== Transthyretin (ttr), Salmo salar ==

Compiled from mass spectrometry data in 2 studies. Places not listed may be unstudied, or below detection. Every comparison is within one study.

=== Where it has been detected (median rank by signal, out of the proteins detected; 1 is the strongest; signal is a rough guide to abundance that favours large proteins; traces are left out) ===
- blood serum; #240 of 440 (1 study)
- pituitary gland; #2000 of 9400 (1 study)
- telencephalon; #2800 of 9700 (1 study)
- cerebellum; #4000 of 9300 (1 study)
- medulla oblongata; #4000 of 9100 (1 study)
- optic tectum; #4300 of 9400 (1 study)